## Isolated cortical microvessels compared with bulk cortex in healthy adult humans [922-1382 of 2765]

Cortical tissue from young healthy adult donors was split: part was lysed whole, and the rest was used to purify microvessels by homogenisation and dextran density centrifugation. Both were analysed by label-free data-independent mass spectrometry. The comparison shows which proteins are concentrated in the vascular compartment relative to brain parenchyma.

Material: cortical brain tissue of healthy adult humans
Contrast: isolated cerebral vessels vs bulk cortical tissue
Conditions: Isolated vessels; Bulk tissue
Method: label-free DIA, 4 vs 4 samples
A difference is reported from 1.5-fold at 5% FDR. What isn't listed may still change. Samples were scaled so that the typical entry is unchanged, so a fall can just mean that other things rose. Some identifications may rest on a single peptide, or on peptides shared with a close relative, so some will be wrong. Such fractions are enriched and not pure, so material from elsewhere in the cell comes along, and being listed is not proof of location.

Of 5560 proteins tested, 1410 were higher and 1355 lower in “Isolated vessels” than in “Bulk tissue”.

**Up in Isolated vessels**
symbol	factor
STAG1	6.7×
S100A13	6.7×
APOA2	6.7×
BTAF1	6.6×
GBP4	6.6×
LMF2	6.6×
TIMMDC1	6.6×
SYNPO2	6.6×
NOL6	6.6×
TM7SF2	6.6×
EFTUD2	6.6×
BCAP29	6.6×
PRPF6	6.5×
FAM162B	6.5×
THOC5	6.5×
PNO1	6.5×
PRPF8	6.5×
FAS	6.5×
ALG2	6.5×
PPHLN1	6.5×
UTP14A	6.5×
UTRN	6.4×
SRSF1	6.4×
EMC2	6.4×
CD163	6.4×
H3-7	6.4×
TMEM192	6.4×
DNAJC10	6.4×
TEX10	6.4×
MOGS	6.4×
VAMP5	6.3×
SLC7A5	6.3×
TLN1	6.3×
NOP56	6.3×
LAMTOR1	6.3×
OSTC	6.3×
CPT1A	6.2×
HACD2	6.2×
JAK1	6.2×
CARD19	6.2×
SNRPD3	6.2×
REEP5	6.2×
ESYT2	6.2×
GGCX	6.2×
BST1	6.1×
CLPX	6.1×
TMTC3	6.1×
RTF2	6.1×
SF3B1	6.1×
IK	6.1×
KDM5D	6.1×
BUD31	6.1×
ERGIC1	6.1×
DCAKD	6.1×
EPHX4	6×
HDAC3	6×
DPM1	6×
RALY	6×
SF3B3	6×
AHCTF1	6×
ARMC8	6×
MRE11	6×
BAZ1B	6×
DNASE1L1	6×
TOR1AIP1	6×
ADNP	6×
ALOX5	5.9×
F13A1	5.9×
PIGK	5.9×
FUT11	5.9×
ELOVL5	5.9×
RNF121	5.9×
H2AX	5.9×
NME3	5.9×
VWA1	5.9×
RSU1	5.9×
CYB5A	5.8×
SRPRB	5.8×
ADAR	5.8×
DDOST	5.8×
PLOD3	5.8×
CD68	5.8×
PSMD11	5.8×
BOP1	5.8×
MYEF2	5.8×
PKP1	5.8×
ATRX	5.7×
DGAT1	5.7×
PRXL2A	5.7×
ATP5PB	5.7×
TES	5.7×
SLC16A1	5.7×
RRP12	5.7×
LIG3	5.6×
RRP9	5.6×
TMOD3	5.6×
UBTF	5.6×
GOSR2	5.6×
COG4	5.6×
GLT8D1	5.6×
TMEM214	5.5×
SPARCL1	5.5×
ITGB4	5.5×
NR2C2	5.5×
HM13	5.5×
ERLIN1	5.5×
SART1	5.5×
NHERF2	5.5×
MAOA	5.5×
HACD3	5.5×
FLOT2	5.5×
TMT1A	5.5×
ANO6	5.5×
COBLL1	5.4×
CDC73	5.4×
ATP9B	5.4×
YIF1A	5.4×
RAB32	5.4×
PTEN	5.4×
APOA1	5.4×
RTRAF	5.4×
ALG5	5.4×
FBLN2	5.4×
LIMS1	5.4×
DDX47	5.4×
CES1	5.4×
FGA	5.3×
POLR2B	5.3×
MAN1C1	5.3×
OCIAD2	5.3×
SIGMAR1	5.3×
NUP188	5.3×
AFF4	5.3×
ANXA5	5.3×
ANAPC2	5.3×
EMP3	5.2×
XPC	5.2×
AK2	5.2×
PAWR	5.2×
FAM20B	5.2×
GPRC5C	5.2×
DDX56	5.2×
NCOA5	5.2×
P4HB	5.2×
GALNT1	5.2×
GLE1	5.2×
SUCLG2	5.2×
PHF2	5.2×
CSRP2	5.2×
CTNNBL1	5.2×
HNRNPM	5.2×
RUVBL1	5.1×
TMEM229A	5.1×
RBM10	5.1×
AIF1L	5.1×
FN1	5.1×
NDC80	5.1×
SLC37A4	5.1×
CTCF	5.1×
NUP214	5.1×
SRSF2	5×
SSR4	5×
ESYT1	5×
FNBP4	5×
FBLL1	5×
PRPF4	5×
DSP	5×
RPN1	5×
TMEM165	5×
RAB34	5×
SGCD	5×
GLYR1	5×
ASPH	5×
PDPR	5×
SNRPD1	5×
SCD5	4.9×
CSNK2A2	4.9×
PARVA	4.9×
SNTB1	4.9×
COX15	4.9×
PDS5B	4.9×
DPY19L3	4.9×
DCP1A	4.9×
LPP	4.9×
RELL1	4.8×
TMEM231	4.8×
HGSNAT	4.8×
SUN2	4.8×
ACSL5	4.8×
RFC3	4.8×
NAAA	4.8×
CSPG4	4.8×
ZW10	4.8×
PALD1	4.8×
CDK5RAP3	4.8×
TRIM4	4.7×
EPHX1	4.7×
GAS6	4.7×
MYORG	4.7×
CHD2	4.7×
SPCS2	4.7×
AASS	4.7×
LAMC3	4.7×
WDR12	4.7×
HDAC1	4.7×
SUMF1	4.7×
MRPL48	4.7×
COPE	4.7×
SMYD3	4.7×
PROS1	4.7×
MLEC	4.6×
ARMC10	4.6×
FRZB	4.6×
HSD17B12	4.6×
TAF6	4.6×
HLA-DRB1	4.6×
SMC1A	4.6×
EXOSC8	4.6×
NUP37	4.6×
MEN1	4.6×
HNRNPA0	4.6×
TMEM41B	4.6×
CD2BP2	4.6×
LDAH	4.6×
GOLIM4	4.6×
ARHGAP10	4.6×
HNRNPH3	4.6×
STAG2	4.6×
DTYMK	4.5×
NMNAT1	4.5×
GHITM	4.5×

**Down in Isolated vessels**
gene name	factor
KIAA1549	5.9×
PLIN3	5.9×
APLP1	5.9×
C11orf54	5.9×
CBS	5.9×
CTTNBP2	5.9×
ACTR3B	5.9×
CRACDL	5.8×
HEBP1	5.8×
NT5DC1	5.8×
CLASP2	5.8×
PLCB1	5.8×
DENR	5.8×
GLOD4	5.8×
ATG4C	5.8×
TMEM132A	5.8×
KAZN	5.8×
GSK3A	5.8×
MTCL3	5.8×
RASA1	5.7×
FKBP3	5.7×
CLIP2	5.7×
MAP7D1	5.7×
OGA	5.7×
DFFA	5.7×
DIRAS2	5.7×
METTL26	5.7×
FAM131B	5.7×
HSPA8	5.7×
SNX30	5.7×
BRSK2	5.7×
EIF4B	5.7×
IDH1	5.7×
FHIT	5.6×
HMGCS1	5.6×
SLC25A22	5.6×
GMPPB	5.6×
UBE2O	5.6×
PPFIA3	5.6×
XPOT	5.6×
NDRG1	5.6×
GPM6B	5.6×
CPNE4	5.6×
PAFAH1B1	5.5×
SMAP	5.5×
NPTX1	5.5×
PXK	5.5×
CRYAB	5.5×
DPP3	5.5×
ABI2	5.5×
NEGR1	5.5×
RGS7	5.5×
FKBP4	5.5×
AKR1A1	5.4×
FN3K	5.4×
ATP2B2	5.4×
SH3GL1	5.4×
CFL2	5.4×
UBA6	5.4×
PLS1	5.4×
DPP10	5.4×
PAK3	5.4×
P2RX7	5.4×
ESD	5.4×
NAXE	5.4×
SEMA7A	5.4×
NDUFV3	5.4×
PPIL3	5.4×
OPCML	5.4×
MAT2A	5.4×
PRNP	5.4×
SGTA	5.3×
PPIL1	5.3×
TMOD2	5.3×
ANK3	5.3×
CDV3	5.3×
HDAC11	5.3×
JAM3	5.3×
MAP1LC3A	5.3×
AMZ2	5.2×
PHGDH	5.2×
AHSA1	5.2×
CRBN	5.2×
KIF1A	5.2×
TNC	5.2×
BAIAP2	5.2×
PIP5K1A	5.2×
BLVRA	5.2×
RUFY3	5.2×
L3HYPDH	5.2×
UBE2N	5.2×
BDH1	5.2×
WDR44	5.2×
ARMT1	5.1×
SLC6A17	5.1×
SPP1	5.1×
RAN	5.1×
CD47	5.1×
RAP1GAP	5.1×
SLC25A18	5.1×
AP4E1	5.1×
NARS1	5.1×
CCS	5.1×
XPNPEP1	5.1×
SYNJ2	5.1×
VAT1L	5.1×
UBE2K	5.1×
REEP1	5.1×
C1orf198	5.1×
MAP2K6	5.1×
GFRA2	5.1×
MPP2	5×
ARF5	5×
ZNRF2	5×
TBCE	5×
ALDH7A1	5×
NAPEPLD	5×
RABEP1	5×
DCTN6	5×
EPN1	5×
ACLY	5×
CHDH	5×
SRM	5×
AKT3	5×
LPAR1	5×
LDHA	5×
KBTBD11	5×
NTM	4.9×
CADPS	4.9×
ALAD	4.9×
NME1	4.9×
ERI3	4.9×
DTD1	4.9×
PFKP	4.9×
IMPA1	4.9×
CBL	4.9×
DMXL2	4.9×
PHF24	4.9×
LRRC75A	4.9×
CAPG	4.8×
FMNL2	4.8×
PGAM1	4.8×
SEMA4D	4.8×
SH3GL2	4.8×
UBE2H	4.8×
STXBP6	4.8×
CDC42EP1	4.8×
TBC1D24	4.8×
APEX1	4.8×
CMBL	4.8×
SYNPO	4.8×
TECPR2	4.8×
GAB1	4.8×
SV2A	4.8×
CLCN4	4.8×
NELL2	4.7×
TUBB4B	4.7×
HDHD2	4.7×
SLC8A1	4.7×
SEMA6A	4.7×
SARS1	4.7×
PLCXD3	4.7×
STXBP5L	4.7×
MIEN1	4.7×
PLCD1	4.7×
BSDC1	4.7×
SLC24A2	4.7×
ENPP2	4.7×
FAF1	4.6×
SYT7	4.6×
SLC4A10	4.6×
KCNMA1	4.6×
TAGLN3	4.6×
INPP1	4.6×
SLC4A4	4.6×
SLC24A4	4.6×
DNM1L	4.6×
RAD23B	4.6×
NAGK	4.6×
CAMKK2	4.6×
GABBR1	4.6×
PPP2R5D	4.5×
MDGA2	4.5×
GSPT1	4.5×
CKAP5	4.5×
TSC22D1	4.5×
ARRB1	4.5×
HOMER1	4.5×
WASF3	4.5×
PITPNA	4.5×
ELOB	4.5×
TUBA4A	4.5×
PTPRF	4.5×
MAPRE2	4.5×
PPIF	4.5×
ME3	4.5×
GAD2	4.5×
CNTFR	4.5×
FNTA	4.4×
GLRX	4.4×
PPP3CA	4.4×
UAP1L1	4.4×
HCLS1	4.4×
ADD1	4.4×
ALDH6A1	4.4×
NDE1	4.4×
UBA3	4.4×
GNB5	4.4×
GNL1	4.4×
CDH13	4.4×
SLC44A1	4.4×
TSNAX	4.4×
PLXNA4	4.4×
PPP1R2	4.4×
LAMP5	4.4×
TXNDC17	4.4×
NDUFA7	4.4×
PRKAR1B	4.3×
SH3BGRL2	4.3×
CDH2	4.3×
GGCT	4.3×
UFD1	4.3×
MTMR2	4.3×
CDIP1	4.3×
CTPS1	4.3×
CIAPIN1	4.3×
UGP2	4.3×
CTNND2	4.3×
ADCYAP1R1	4.3×
ABLIM2	4.3×